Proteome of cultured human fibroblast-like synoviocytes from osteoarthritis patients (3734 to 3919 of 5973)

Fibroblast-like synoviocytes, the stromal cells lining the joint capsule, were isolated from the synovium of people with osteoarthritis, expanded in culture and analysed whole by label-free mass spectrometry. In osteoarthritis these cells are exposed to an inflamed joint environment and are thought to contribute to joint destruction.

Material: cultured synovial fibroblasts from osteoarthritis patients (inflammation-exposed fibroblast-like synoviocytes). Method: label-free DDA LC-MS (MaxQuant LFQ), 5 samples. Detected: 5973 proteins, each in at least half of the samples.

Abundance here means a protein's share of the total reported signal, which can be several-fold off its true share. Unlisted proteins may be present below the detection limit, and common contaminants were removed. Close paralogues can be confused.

3734. TOMM5 Mitochondrial import receptor subunit TOM5 homolog [Q8N4H5] [10 ppm]
3735. COMMD3 COMM domain-containing protein 3 [Q9UBI1] [10 ppm]
3736. CTSF Cathepsin F [Q9UBX1] [10 ppm]
3737. TRA2A Transformer-2 protein homolog alpha [Q13595] [10 ppm]
3738. FAM50A Protein FAM50A [Q14320] [10 ppm]
3739. HYI Putative hydroxypyruvate isomerase [Q5T013] [10 ppm]
3740. POTEE POTE ankyrin domain family member E [Q6S8J3] [10 ppm]
3741. GGT7 Glutathione hydrolase 7 [Q9UJ14] [10 ppm]
3742. TXNRD2 Thioredoxin reductase 2, mitochondrial [Q9NNW7] [9.9 ppm]
3743. ATG2A Autophagy-related protein 2 homolog A [Q2TAZ0] [9.9 ppm]
3744. NUP43 Nucleoporin Nup43 [Q8NFH3] [9.9 ppm]
3745. BACE2 Beta-secretase 2 [Q9Y5Z0] [9.9 ppm]
3746. EXD2 Exonuclease 3'-5' domain-containing protein 2 [Q9NVH0] [9.9 ppm]
3747. NIFK MKI67 FHA domain-interacting nucleolar phosphoprotein [Q9BYG3] [9.9 ppm]
3748. ZC3H14 Zinc finger CCCH domain-containing protein 14 [Q6PJT7] [9.8 ppm]
3749. GTF2A1 Transcription initiation factor IIA subunit 1 [P52655] [9.8 ppm]
3750. ITFG1 T-cell immunomodulatory protein [Q8TB96] [9.8 ppm]
3751. DHODH Dihydroorotate dehydrogenase (quinone), mitochondrial [Q02127] [9.8 ppm]
3752. LYAR Cell growth-regulating nucleolar protein [Q9NX58] [9.8 ppm]
3753. NISCH Nischarin [Q9Y2I1] [9.8 ppm]
3754. DAB2IP Disabled homolog 2-interacting protein [Q5VWQ8] [9.8 ppm]
3755. APP Amyloid-beta precursor protein [P05067] [9.8 ppm]
3756. NRP1 Neuropilin-1 [O14786] [9.8 ppm]
3757. DNAJC19 Mitochondrial import inner membrane translocase subunit TIM14 [Q96DA6] [9.8 ppm]
3758. RPL7L1 Ribosomal protein uL30-like [Q6DKI1] [9.8 ppm]
3759. LCLAT1 Lysocardiolipin acyltransferase 1 [Q6UWP7] [9.7 ppm]
3760. NEK1 Serine/threonine-protein kinase Nek1 [Q96PY6] [9.7 ppm]
3761. COG8 Conserved oligomeric Golgi complex subunit 8 [Q96MW5] [9.7 ppm]
3762. BYSL Bystin [Q13895] [9.7 ppm]
3763. CELF2 CUGBP Elav-like family member 2 [O95319] [9.7 ppm]
3764. GSKIP GSK3B-interacting protein [Q9P0R6] [9.7 ppm]
3765. PGM5 Phosphoglucomutase-like protein 5 [Q15124] [9.7 ppm]
3766. CCDC127 Coiled-coil domain-containing protein 127 [Q96BQ5] [9.7 ppm]
3767. MTX3 Metaxin-3 [Q5HYI7] [9.7 ppm]
3768. SCARF2 Scavenger receptor class F member 2 [Q96GP6] [9.7 ppm]
3769. TIMP2 Metalloproteinase inhibitor 2 [P16035] [9.7 ppm]
3770. CHD5 Chromodomain-helicase-DNA-binding protein 5 [Q8TDI0] [9.7 ppm]
3771. CDK9 Cyclin-dependent kinase 9 [P50750] [9.6 ppm]
3772. TRRAP Transformation/transcription domain-associated protein [Q9Y4A5] [9.6 ppm]
3773. PSMG2 Proteasome assembly chaperone 2 [Q969U7] [9.6 ppm]
3774. ZZEF1 Zinc finger ZZ-type and EF-hand domain-containing protein 1 [O43149] [9.6 ppm]
3775. CFAP36 Cilia- and flagella-associated protein 36 [Q96G28] [9.6 ppm]
3776. SIN3A Paired amphipathic helix protein Sin3a [Q96ST3] [9.6 ppm]
3777. PPP6C Serine/threonine-protein phosphatase 6 catalytic subunit [O00743] [9.6 ppm]
3778. TBC1D8B TBC1 domain family member 8B [Q0IIM8] [9.6 ppm]
3779. RABGGTB Geranylgeranyl transferase type-2 subunit beta [P53611] [9.6 ppm]
3780. ATP9A Probable phospholipid-transporting ATPase IIA [O75110] [9.6 ppm]
3781. HEG1 Protein HEG homolog 1 [Q9ULI3] [9.6 ppm]
3782. NAV1 Neuron navigator 1 [Q8NEY1] [9.6 ppm]
3783. ARFGEF2 Brefeldin A-inhibited guanine nucleotide-exchange protein 2 [Q9Y6D5] [9.6 ppm]
3784. KIF3A Kinesin-like protein KIF3A [Q9Y496] [9.6 ppm]
3785. LSM7 U6 snRNA-associated Sm-like protein LSm7 [Q9UK45] [9.5 ppm]
3786. CTCF Transcriptional repressor CTCF [P49711] [9.5 ppm]
3787. CTSH Pro-cathepsin H [P09668] [9.5 ppm]
3788. LARP4B La-related protein 4B [Q92615] [9.5 ppm]
3789. KIF3B Kinesin-like protein KIF3B [O15066] [9.5 ppm]
3790. COG7 Conserved oligomeric Golgi complex subunit 7 [P83436] [9.5 ppm]
3791. YTHDC2 3'-5' RNA helicase YTHDC2 [Q9H6S0] [9.5 ppm]
3792. KLHL42 Kelch-like protein 42 [Q9P2K6] [9.5 ppm]
3793. RNMT mRNA cap guanine-N(7) methyltransferase [O43148] [9.5 ppm]
3794. SRPK2 SRSF protein kinase 2 [P78362] [9.5 ppm]
3795. SACS Sacsin [Q9NZJ4] [9.5 ppm]
3796. COQ9 Ubiquinone biosynthesis protein COQ9, mitochondrial [O75208] [9.5 ppm]
3797. SLC66A3 Solute carrier family 66 member 3 [Q8N755] [9.5 ppm]
3798. MRPL50 Large ribosomal subunit protein mL50 [Q8N5N7] [9.4 ppm]
3799. MALT1 Mucosa-associated lymphoid tissue lymphoma translocation protein 1 [Q9UDY8] [9.4 ppm]
3800. CDS2 Phosphatidate cytidylyltransferase 2 [O95674] [9.4 ppm]
3801. RING1 E3 ubiquitin-protein ligase RING1 [Q06587] [9.4 ppm]
3802. TMEM205 Transmembrane protein 205 [Q6UW68] [9.4 ppm]
3803. SRP19 Signal recognition particle 19 kDa protein [P09132] [9.4 ppm]
3804. CELF1 CUGBP Elav-like family member 1 [Q92879] [9.4 ppm]
3805. LDAF1 Lipid droplet assembly factor 1 [Q96B96] [9.4 ppm]
3806. RNF214 RING finger protein 214 [Q8ND24] [9.4 ppm]
3807. CCDC43 Coiled-coil domain-containing protein 43 [Q96MW1] [9.4 ppm]
3808. NUP58 Nucleoporin p58/p45 [Q9BVL2] [9.4 ppm]
3809. ALDH1A3 Retinaldehyde dehydrogenase 3 [P47895] [9.4 ppm]
3810. CRTC1 CREB-regulated transcription coactivator 1 [Q6UUV9] [9.4 ppm]
3811. IDS Iduronate 2-sulfatase [P22304] [9.3 ppm]
3812. ZNF598 E3 ubiquitin-protein ligase ZNF598 [Q86UK7] [9.3 ppm]
3813. ABCB10 ATP-binding cassette sub-family B member 10, mitochondrial [Q9NRK6] [9.3 ppm]
3814. COLEC12 Collectin-12 [Q5KU26] [9.3 ppm]
3815. GPX4 Phospholipid hydroperoxide glutathione peroxidase GPX4 [P36969] [9.3 ppm]
3816. IFIT1 Antiviral innate immune response effector IFIT1 [P09914] [9.3 ppm]
3817. UBE2D1/UBE2D4 Ubiquitin-conjugating enzyme E2 D1 [P51668] [9.3 ppm]
3818. RBM10 RNA-binding protein 10 [P98175] [9.3 ppm]
3819. ARID1B AT-rich interactive domain-containing protein 1B [Q8NFD5] [9.3 ppm]
3820. SLC41A3 Solute carrier family 41 member 3 [Q96GZ6] [9.3 ppm]
3821. HDHD3 Haloacid dehalogenase-like hydrolase domain-containing protein 3 [Q9BSH5] [9.3 ppm]
3822. ARPC1A Actin-related protein 2/3 complex subunit 1A [Q92747] [9.3 ppm]
3823. BORCS7 BLOC-1-related complex subunit 7 [Q96B45] [9.3 ppm]
3824. PIP4P2 Type 2 phosphatidylinositol 4,5-bisphosphate 4-phosphatase [Q8N4L2] [9.3 ppm]
3825. P2RX4 P2X purinoceptor 4 [Q99571] [9.3 ppm]
3826. VAV2 Guanine nucleotide exchange factor VAV2 [P52735] [9.3 ppm]
3827. VPS37A Vacuolar protein sorting-associated protein 37A [Q8NEZ2] [9.3 ppm]
3828. ATAD5 ATPase family AAA domain-containing protein 5 [Q96QE3] [9.3 ppm]
3829. RABAC1 Prenylated Rab acceptor protein 1 [Q9UI14] [9.2 ppm]
3830. GSK3A Glycogen synthase kinase-3 alpha [P49840] [9.2 ppm]
3831. EIPR1 EARP and GARP complex-interacting protein 1 [Q53HC9] [9.2 ppm]
3832. MCRS1 Microspherule protein 1 [Q96EZ8] [9.2 ppm]
3833. DPCD Protein DPCD [Q9BVM2] [9.2 ppm]
3834. POM121C Nuclear envelope pore membrane protein POM 121C [A8CG34] [9.2 ppm]
3835. RIN1 Ras and Rab interactor 1 [Q13671] [9.2 ppm]
3836. ARFIP2 Arfaptin-2 [P53365] [9.2 ppm]
3837. CHCHD4 Mitochondrial intermembrane space import and assembly protein 40 [Q8N4Q1] [9.2 ppm]
3838. TRAPPC13 Trafficking protein particle complex subunit 13 [A5PLN9] [9.2 ppm]
3839. STK38L Serine/threonine-protein kinase 38-like [Q9Y2H1] [9.2 ppm]
3840. DNMT1 DNA (cytosine-5)-methyltransferase 1 [P26358] [9.2 ppm]
3841. CHPF Chondroitin sulfate synthase 2 [Q8IZ52] [9.2 ppm]
3842. MCAT Malonyl-CoA-acyl carrier protein transacylase, mitochondrial [Q8IVS2] [9.2 ppm]
3843. NHERF2 Na(+)/H(+) exchange regulatory cofactor NHE-RF2 [Q15599] [9.1 ppm]
3844. NOLC1 Nucleolar and coiled-body phosphoprotein 1 [Q14978] [9.1 ppm]
3845. FER Tyrosine-protein kinase Fer [P16591] [9.1 ppm]
3846. FAM177A1 Protein FAM177A1 [Q8N128] [9.1 ppm]
3847. TRIM21 E3 ubiquitin-protein ligase TRIM21 [P19474] [9.1 ppm]
3848. PACS2 Phosphofurin acidic cluster sorting protein 2 [Q86VP3] [9.1 ppm]
3849. POLR2E DNA-directed RNA polymerases I, II, and III subunit RPABC1 [P19388] [9.1 ppm]
3850. PPP1R8 Nuclear inhibitor of protein phosphatase 1 [Q12972] [9.1 ppm]
3851. TTYH3 Protein tweety homolog 3 [Q9C0H2] [9.1 ppm]
3852. OGN Mimecan [P20774] [9.1 ppm]
3853. IMPACT Protein IMPACT [Q9P2X3] [9.1 ppm]
3854. EEFSEC Selenocysteine-specific elongation factor [P57772] [9.1 ppm]
3855. AARSD1 Alanyl-tRNA editing protein Aarsd1 [Q9BTE6] [9.1 ppm]
3856. RBM27 RNA-binding protein 27 [Q9P2N5] [9 ppm]
3857. MSRA Mitochondrial peptide methionine sulfoxide reductase [Q9UJ68] [9 ppm]
3858. SERPINF1 Pigment epithelium-derived factor [P36955] [9 ppm]
3859. LSM14B Protein LSM14 homolog B [Q9BX40] [9 ppm]
3860. ARL2 ADP-ribosylation factor-like protein 2 [P36404] [9 ppm]
3861. UBAC1 Ubiquitin-associated domain-containing protein 1 [Q9BSL1] [9 ppm]
3862. RSF1 Remodeling and spacing factor 1 [Q96T23] [9 ppm]
3863. HIF1AN Hypoxia-inducible factor 1-alpha inhibitor [Q9NWT6] [9 ppm]
3864. AKAP13 A-kinase anchor protein 13 [Q12802] [9 ppm]
3865. GET4 Golgi to ER traffic protein 4 homolog [Q7L5D6] [9 ppm]
3866. MRPS18A Large ribosomal subunit protein mL66 [Q9NVS2] [9 ppm]
3867. PPP4R2 Serine/threonine-protein phosphatase 4 regulatory subunit 2 [Q9NY27] [9 ppm]
3868. RNF170 E3 ubiquitin-protein ligase RNF170 [Q96K19] [9 ppm]
3869. RBM22 Pre-mRNA-splicing factor RBM22 [Q9NW64] [9 ppm]
3870. PDK1 [Pyruvate dehydrogenase (acetyl-transferring)] kinase isozyme 1, mitochondrial [Q15118] [9 ppm]
3871. GOLM1 Golgi membrane protein 1 [Q8NBJ4] [9 ppm]
3872. MTNAP1 Mitochondrial nucleoid-associated protein 1 [Q9BSJ5] [8.9 ppm]
3873. SCO2 Protein SCO2 homolog, mitochondrial [O43819] [8.9 ppm]
3874. LPIN1 Phosphatidate phosphatase LPIN1 [Q14693] [8.9 ppm]
3875. HTATSF1 17S U2 SnRNP complex component HTATSF1 [O43719] [8.9 ppm]
3876. SNX7 Sorting nexin-7 [Q9UNH6] [8.9 ppm]
3877. ATG9A Autophagy-related protein 9A [Q7Z3C6] [8.9 ppm]
3878. MECR Enoyl-[acyl-carrier-protein] reductase, mitochondrial [Q9BV79] [8.9 ppm]
3879. MPG DNA-3-methyladenine glycosylase [P29372] [8.9 ppm]
3880. MSTO1 Protein misato homolog 1 [Q9BUK6] [8.9 ppm]
3881. LEPR Leptin receptor [P48357] [8.9 ppm]
3882. PGM2L1 Glucose 1,6-bisphosphate synthase [Q6PCE3] [8.9 ppm]
3883. ARL15 ADP-ribosylation factor-like protein 15 [Q9NXU5] [8.9 ppm]
3884. UBE2E3 Ubiquitin-conjugating enzyme E2 E3 [Q969T4] [8.8 ppm]
3885. UBTD2 Ubiquitin domain-containing protein 2 [Q8WUN7] [8.8 ppm]
3886. MAP3K20 Mitogen-activated protein kinase kinase kinase 20 [Q9NYL2] [8.8 ppm]
3887. CILP2 Cartilage intermediate layer protein 2 [Q8IUL8] [8.8 ppm]
3888. PYROXD2 Pyridine nucleotide-disulfide oxidoreductase domain-containing protein 2 [Q8N2H3] [8.8 ppm]
3889. FEZ2 Fasciculation and elongation protein zeta-2 [Q9UHY8] [8.8 ppm]
3890. TIMP3 Metalloproteinase inhibitor 3 [P35625] [8.8 ppm]
3891. FUT8 Alpha-(1,6)-fucosyltransferase [Q9BYC5] [8.8 ppm]
3892. PPP2R1B Serine/threonine-protein phosphatase 2A 65 kDa regulatory subunit A beta isoform [P30154] [8.8 ppm]
3893. GSTM5 Glutathione S-transferase Mu 5 [P46439] [8.8 ppm]
3894. SOAT1 Sterol O-acyltransferase 1 [P35610] [8.8 ppm]
3895. RAB11FIP2 Rab11 family-interacting protein 2 [Q7L804] [8.8 ppm]
3896. FANCD2 Fanconi anemia group D2 protein [Q9BXW9] [8.7 ppm]
3897. DOCK11 Dedicator of cytokinesis protein 11 [Q5JSL3] [8.7 ppm]
3898. MAP7D3 MAP7 domain-containing protein 3 [Q8IWC1] [8.7 ppm]
3899. FNBP1L Formin-binding protein 1-like [Q5T0N5] [8.7 ppm]
3900. RHOB Rho-related GTP-binding protein RhoB [P62745] [8.7 ppm]
3901. SULT1A1/SULT1A2 Sulfotransferase 1A1 [P50225] [8.7 ppm]
3902. SYNJ2 Synaptojanin-2 [O15056] [8.7 ppm]
3903. WIPI1 WD repeat domain phosphoinositide-interacting protein 1 [Q5MNZ9] [8.7 ppm]
3904. LARP6 La-related protein 6 [Q9BRS8] [8.7 ppm]
3905. ZDHHC5 Palmitoyltransferase ZDHHC5 [Q9C0B5] [8.7 ppm]
3906. TAMM41 Phosphatidate cytidylyltransferase, mitochondrial [Q96BW9] [8.7 ppm]
3907. TGOLN2 Trans-Golgi network integral membrane protein 2 [O43493] [8.7 ppm]
3908. RAP2A Ras-related protein Rap-2a [P10114] [8.7 ppm]
3909. WDR26 WD repeat-containing protein 26 [Q9H7D7] [8.6 ppm]
3910. TUBGCP4 Gamma-tubulin complex component 4 [Q9UGJ1] [8.6 ppm]
3911. CCM2 Cerebral cavernous malformations 2 protein [Q9BSQ5] [8.6 ppm]
3912. SMAP2 Stromal membrane-associated protein 2 [Q8WU79] [8.6 ppm]
3913. PARN Poly(A)-specific ribonuclease PARN [O95453] [8.6 ppm]
3914. LARP4 La-related protein 4 [Q71RC2] [8.6 ppm]
3915. DERL2 Derlin-2 [Q9GZP9] [8.6 ppm]
3916. FAT1 Protocadherin Fat 1 [Q14517] [8.6 ppm]
3917. GOSR1 Golgi SNAP receptor complex member 1 [O95249] [8.6 ppm]
3918. NELFA Negative elongation factor A [Q9H3P2] [8.6 ppm]
3919. RABGAP1L Rab GTPase-activating protein 1-like [Q5R372] [8.6 ppm]